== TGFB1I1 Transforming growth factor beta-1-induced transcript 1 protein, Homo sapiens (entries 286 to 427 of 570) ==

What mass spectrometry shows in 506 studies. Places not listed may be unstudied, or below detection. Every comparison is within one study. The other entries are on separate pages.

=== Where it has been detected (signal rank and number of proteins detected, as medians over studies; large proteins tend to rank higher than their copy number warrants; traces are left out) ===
white matter — rank 4300 of 6900 (1 study)
BLM cells — rank 4500 of 7700 (1 study)
pericytes — rank 4200 of 6500 (1 study)
urothelial cells — rank 4500 of 7500 (1 study)
A549-hACE2 cells (Homo sapiens with Severe acute respiratory syndrome coronavirus 2) — rank 4300 of 6700 (1 study)
iPSC-derived cardiac cells — rank 4400 of 6800 (1 study)
A549-hACE2 cells — rank 4400 of 6700 (1 study)
HaCaT cells — rank 4900 of 8400 (3 studies, 3900 to 6300)
urothelial cells (Homo sapiens with BK polyomavirus) — rank 4600 of 7500 (1 study)
Merkel cell carcinoma xenograft tumor (Homo sapiens with Mus musculus) — rank 5500 of 11000 (1 study)
SH-SY5Y cells — rank 4800 of 8000 (6 studies, 1900 to 5700)
dermal microvascular endothelial cells — rank 4400 of 6700 (2 studies, 4400 to 4500)
PEO1 cells — rank 4300 of 6300 (1 study)
HAP1 cells — rank 4800 of 7600 (3 studies, 4700 to 6600)
embryonic stem cells — rank 5600 of 9000 (1 study)
A375 cells — rank 5100 of 7400 (2 studies, 4700 to 5500)
HT-29 cells — rank 5100 of 7500 (1 study)
HCT116 cells — rank 5700 of 9100 (2 studies, 4700 to 6600)
NCI-H660 cells — rank 5900 of 9500 (1 study)
induced pluripotent stem cells — rank 6100 of 9600 (1 study)
KYSE-270 cells — rank 5800 of 8300 (1 study)
LS180 cells — rank 6700 of 11000 (1 study)

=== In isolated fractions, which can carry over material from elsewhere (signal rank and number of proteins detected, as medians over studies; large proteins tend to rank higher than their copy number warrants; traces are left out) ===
cerebral cortex, microvessels — rank 280 of 6100 (1 study)
aorta, anion exchange late peak — rank 150 of 1200 (1 study)
aorta, whole extract — rank 160 of 1200 (1 study)
aorta, heparin cation exchange peak — rank 260 of 1900 (1 study)
aorta, anion exchange early peak — rank 210 of 1200 (1 study)
fibroblasts, cytosol (Homo sapiens with Murine respirovirus) — rank 490 of 5900 (1 study)
fibroblasts, cytosol — rank 510 of 6100 (1 study)
blood plasma, extracellular vesicles — rank 650 of 2700 (2 studies, 650 to 660)
glomerulus, cellular fraction — rank 620 of 2300 (1 study)
IMR-90 cells, insoluble fraction — rank 1100 of 7300 (1 study)
foreskin fibroblasts, cytoplasm — rank 1100 of 5900 (1 study)
iPSC-derived cardiac fibroblast matrix, decellularized extracellular matrix — rank 1200 of 5700 (1 study)
engineered vascular tissue, ECM-enriched extract (guanidine) — rank 1500 of 7800 (1 study)
engineered vascular tissue, soluble extract — rank 2000 of 8100 (1 study)
glioblastoma cells, mitochondria-associated membranes — rank 2000 of 7500 (1 study)
fibroblasts, organelles (Homo sapiens with Murine respirovirus) — rank 1900 of 6700 (1 study)

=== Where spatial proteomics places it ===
dense cytosol — MRC-5 cells, fibroblasts
cytoplasm — MRC-5 cells, fibroblasts
cytosol — SGBS preadipocytes, A549 cells

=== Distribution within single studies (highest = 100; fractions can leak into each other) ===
thyroid cancer cells 100, soft tissue cancer cell lines 52, pleura cancer cell lines 50, central nervous system cancer cell lines 47, down to haematopoietic and lymphoid cancer cell lines 11
BT-549 cells 100, HCC1569 cells 90, HCC70 cells 38, HCC1937 cells 35, down to MCF7 cells 19
MDA-MB-157 cells 100, CAL-51 cells 43, HCC1143 cells 38, HCC38 cells 37, down to T47D cells 12
MDA-MB-231 cells 100, BT-549 cells 90, HCC1937 cells 56, SUM185PE cells 38, down to MDA-MB-468 cells 30
hepatic stellate cells 100, liver sinusoidal endothelial cells 18
foreskin fibroblasts 100, embryoid bodies 15, induced pluripotent stem cells 11
foreskin fibroblasts 100, embryoid bodies 24, embryonic stem cells 15
foreskin fibroblasts 100, embryoid bodies 16, embryonic stem cells 12
ACHN cells 100, ECRF24 cells 22, Caki-1 cells 16
RPMI-7951 cells 100, SK-MEL-3 cells 25, SK-MEL-1 cells 16, A375 cells 14, down to SH-4 cells 9
KOPN-8 cells 100, SUP-B15 cells 96, COG-LL-355h cells 56, Kasumi-2 cells 53, down to MOLT-3 cells 4
iPSC-derived endothelial cells 100, HUVEC 31, induced pluripotent stem cells 1
RPE1 cells 100, U2OS cells 24, HCT116 cells 5, HEK293T cells 3
SNU-182 cells 100, HLF cells 46, HLE cells 31, SNU-387 cells 26, down to Hep3B cells 1
LPS141 cells 100, SK-MEL-147 cells 67, BLM cells 53, NCI-H1975 cells 28, down to A431 cells 15
SW1990 cells 100, PANC-1 cells 20, MIA PaCa-2 cells 12, HPAC cells 4, down to AsPC-1 cells 3
A549 cells 100, GAMG cells 80, RKO cells 44, U2OS cells 25, down to K562 cells 2
pancreatic stellate cells 100, PANC-1 and stellate cell co-culture 25, PANC-1 cells 4
pancreatic stellate cells 100
SK-OV-3 cells 100, KURAMOCHI cells 66, CaOV3 cells 47, ES-2 cells 16
gastric tumor stroma 100, gastric tumor tissue immune cells 11, gastric tumor tissue 11
BT-549 cells 100, MDA-MB-231 cells 100, MCF10A cells 1

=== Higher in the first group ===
gemcitabine (20 nM, 24 h) vs untreated — human A375 melanoma cells — 1.8x (n=3)
doxycycline-induced EWSR1-FLI1 knockdown vs untreated — human A673 Ewing sarcoma cells with doxycycline-inducible EWSR1-FLI1 shRNA — 2.7x (n=3)
TGF-β1 (2 ng/ml, days 7-13) vs untreated, both at day 13 — primary human alveolar type 2 epithelial cells cultured in decellularized human lung slices (newly synthesized proteins) — 3.8x (n=4)
LPS (24 h) vs untreated — differentiated polarized monolayers of human ARPE-19 cells — 1.4x (n=3)
osteogenic induction for 14 days vs growth medium (day 0), mock control cells — human ASC/TERT1 adipose-derived mesenchymal stem cells carrying an empty vector — 3.6x (n=3)
osteogenic induction for 14 days vs growth medium (day 0), control shRNA cells — human ASC/TERT1 adipose-derived mesenchymal stem cells carrying a control shRNA vector — 2.8x (n=3)
BT-549 triple-negative breast cancer cells vs non-tumorigenic MCF-10A cells — human BT-549 breast cancer cells vs human MCF-10A breast epithelial cells — 89x (n=9)
Torin vs DMSO — cultured human cells (FamC set) — 1.6x (n=4)
Torin vs DMSO — cultured human cells (FamB set) — 1.7x (n=4)
embryoid bodies vs iPSCs — embryoid bodies differentiated from human hi12 iPSCs vs human hi12 induced pluripotent stem cells — 1.3x (n=3)
embryoid body differentiation vs undifferentiated stem cells — embryoid bodies differentiated from human H9 embryonic stem cells vs human H9 embryonic stem cells — 1.6x (n=3)
non-peripartum cardiomyopathy vs healthy donors — left ventricular myocardium of adult women — 1.5x (n=4)
ATP5F1B knockout vs wild type — human HEK293 cells — quantified only in ATP5F1B KO (n=3)
hypoxia (1% O2, 1 week) vs normoxia (21% O2) — human HEK293 wild-type cells — 1.5x (n=3)
MLN4924 vs DMSO in complete medium — human HEK293T cells — 1.7x (n=4)
induced hepatocytes vs iPSCs, both control — induced hepatocytes differentiated from human iPSCs in culture vs human induced pluripotent stem cells — quantified only in iHep control (n=5)
pro-fibrotic conditions (no bFGF, higher seeding density) vs control (bFGF) — decellularized extracellular matrix deposited by iPSC-derived cardiac fibroblasts — 4.6x (n=3)
day 60 vs day 5 of maturation, wild type — human iPSC-derived cardiomyocytes — 4.6x (n=3)
day 60 vs day 5 of maturation, cTnC D65A mutant — human iPSC-derived cardiomyocytes — 7.5x (n=3)
iPSC-derived endothelial cells (day 21) vs undifferentiated iPSCs — human iPSC-derived endothelial cells vs human induced pluripotent stem cells — 140x (n=3)
day 17 of differentiation vs day 0 — human induced pluripotent stem cells differentiated into keratinocytes in culture — 4.4x (n=5)
passage 0 vs day 17 of differentiation — human induced pluripotent stem cells differentiated into keratinocytes in culture — 2.7x (n=5)
chronic BRAF-inhibitor resistant vs parental, both DMSO-treated — human K029A melanoma cells — 3x (n=3)
HFrEF without right ventricular dysfunction vs non-failing donor hearts — left ventricular myocardium of human hearts — 2.8x (n=10)
severe alcohol-related hepatitis vs healthy liver — RIPA-insoluble protein fraction of human liver tissue — 2x (n=11)
TGF-β1 (10 days) vs untreated — human MCF10A cells — 3.6x (n=2)
long-term estrogen-deprived (LTED) vs parental, both serum-starved and unstimulated — human MCF7 breast cancer cells — quantified only in LTED 0 min (n=3)
long-term estrogen-deprived (LTED) cells in their own estrogen-free medium vs parental cells in normal medium — human MCF7 breast cancer cells — quantified only in LTED (n=3)
long-term estrogen deprivation vs parental regular medium — human MCF7 breast cancer cells — 12x (n=3)
NEDD4 siRNA knockdown vs control siRNA — human MDA-MB-231 breast cancer cells — 1.5x (n=3)
MDA-MB-231 triple-negative breast cancer cells vs non-tumorigenic MCF-10A cells — human MDA-MB-231 breast cancer cells vs human MCF-10A breast epithelial cells — 87x (n=9)
baicalein vs control, both stimulated with TGF-β1 — human MRC-5 lung fibroblast cells — 2x (n=3)
acinar cell carcinoma vs normal — formalin-fixed paraffin-embedded pancreas tissue from people — 2.2x (n=9)
pancreatic ductal adenocarcinoma vs normal — formalin-fixed paraffin-embedded pancreas tissue from people — 17x (n=9)
PC3 prostate cancer cells vs benign RWPE-1 cells, both in MEM — human PC3 prostate cancer cells vs human RWPE-1 benign prostate epithelial cells — 3.6x (n=3)
day 3 vs day 0 of neuronal induction, 2D culture — human ReNcell neural stem cells differentiated into neurons — 2.4x (n=2)
day 8 vs day 0 of neuronal induction, 2D culture — human ReNcell neural stem cells differentiated into neurons — 2x (n=2)
day 18 vs day 0 of neuronal induction, 2D culture — human ReNcell neural stem cells differentiated into neurons — 2x (n=2)
12 h after enzymatic dissociation vs undissociated monolayer — human induced pluripotent stem cell-derived retinal pigment epithelium monolayers — 1.4x (n=3)
48 h after enzymatic dissociation vs undissociated monolayer — human induced pluripotent stem cell-derived retinal pigment epithelium monolayers — 1.5x (n=3)
FT671 vs DMSO, undifferentiated — human SH-SY5Y neuroblastoma cells — 2.9x (n=3)
leiomyosarcoma vs undifferentiated pleomorphic sarcoma — formalin-fixed paraffin-embedded soft tissue sarcoma tumours from patients — 2.3x (n=10)
DOT1L inhibitor plus EZH2 inhibitor vs DMSO — human SU-DHL-6 diffuse large B cell lymphoma cells — 2x (n=4)
prostratin vs untreated — human U1 promonocytic cells latently infected with HIV-1 — 1.8x (n=3)
DON vs untreated — human U1 promonocytic cells latently infected with HIV-1 — 1.6x (n=3)
10 µM ALGERNON (72 h) vs untreated — human U251 glioblastoma cells — 1.6x (n=3)
temozolomide for 6 days vs untreated — human U251 glioblastoma cells under continuous temozolomide treatment — 1.7x (n=5)

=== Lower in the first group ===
6 Gy irradiation (48 h) vs untreated, in PBRM1 knockout cells — human 1BR3-hTERT immortalized fibroblasts — 1.5x (n=2)
22Rv1 prostate cancer cells vs benign RWPE-1 cells, both in MEM — human 22Rv1 prostate cancer cells vs human RWPE-1 benign prostate epithelial cells — quantified only in RWPE-1 MEM (n=3)
riboflavin-deficient vs 1 µM riboflavin medium, 144 h — human A375 melanoma cells — 1.7x (n=5)
NS1 G184R vs NS1 G184 virus (dsRNA-binding mutant, F103/M106 background) — human A549 cells — 1.6x (n=6)
adrenocortical tumour vs normal adrenal tissue — adrenal gland tissue from children — 4x (n=32)
Y-39983 ROCK inhibitor (1 µM, 48 h) vs vehicle control — human ARPE-19 retinal pigment epithelial cells — 3.1x (n=3)
SARS-CoV-2 infection vs mock — primary human brain astrocytes cultured from healthy cortical tissue — 2.3x (n=3)
HIV-1 and SARS-CoV-2 co-infection vs mock — primary human brain astrocytes cultured from healthy cortical tissue — 2.9x (n=3)
adipogenic differentiation (14 days) vs undifferentiated — human bone marrow-derived mesenchymal stromal cells expanded in culture — 2.7x (n=5)
DZNep vs vehicle, mock-infected — primary normal human bronchial epithelial cells (NHBE) grown in culture — 1.7x (n=6)
alpha variant SARS-CoV-2 (7 days) vs not infected — human Calu-3 lung adenocarcinoma cells — 1.4x (n=3)
primary colorectal cancer tumour vs normal colon tissue — formalin-fixed paraffin-embedded tissue from colorectal cancer patients — 2.4x (n=16)
conversion into adipocyte-like cells vs non-converted fibroblasts — normal human dermal fibroblasts cultured in vitro — 5.4x (n=6)
rosiglitazone vs solvent control — adipocytes differentiated in culture from stromal vascular fraction cells of human subcutaneous adipose tissue — 1.8x (n=7)
Barrett's esophagus vs normal esophagus — esophageal biopsies from humans — 2.6x (n=5)
5 µM FRB44 vs untreated — patient-derived GNS166 glioma stem cells cultured as adherent neural stem cell cultures — 4.1x (n=4)
BRG1 knockout after 8 months vs early time point — human HCT116 colorectal cancer cells — 1.4x (n=2)
HCMV infection (48 h) vs mock, in wild-type cells — human HFF-1 foreskin fibroblasts — 2.6x (n=4)
HCMV infection (72 h) vs mock, in wild-type cells — human HFF-1 foreskin fibroblasts — 3.1x (n=4)
HCMV infection (72 h) vs mock, in ZAP knockout cells — human HFF-1 foreskin fibroblasts — 4x (n=4)
narciclasine (24 h) vs DMSO — human HMC3 microglial cells — 2x (n=3)
Torin2 (24 h) vs DMSO — human HMC3 microglial cells — 2.9x (n=3)
RSL3 vs vehicle (DMSO) — human HT-1080 fibrosarcoma cells — 1.6x (n=3)
Inflachromene (5 days) vs untreated — proliferative early-passage human IMR90 lung fibroblasts — 2.1x (n=3)
iPSC 201B7 vs parental dermal fibroblasts — human induced pluripotent stem cells 201B7 vs human dermal fibroblasts HDF1388 in culture — quantified only in Fibroblasts (n=3)
aneurysm tissue without thrombus vs control aorta — infrarenal abdominal aorta tissue from human adults — 4.2x (n=5)
day 3 of neuronal differentiation vs undifferentiated iPSCs — human KOLF2.1J iPSCs differentiated into neurons in culture — 4.2x (n=5)
day 7 of differentiation vs day 0 iPSCs — human Ff-I01 iPSCs differentiated into hepatocyte-like cells in 2D culture — 1.8x (n=3)
day 9 of differentiation vs day 0 iPSCs — human Ff-I01 iPSCs differentiated into hepatocyte-like cells in 2D culture — 3.4x (n=3)
day 11 of differentiation vs day 0 iPSCs — human Ff-I01 iPSCs differentiated into hepatocyte-like cells in 2D culture — 4.2x (n=3)
day 13 of differentiation vs day 0 iPSCs — human Ff-I01 iPSCs differentiated into hepatocyte-like cells in 2D culture — 2.9x (n=3)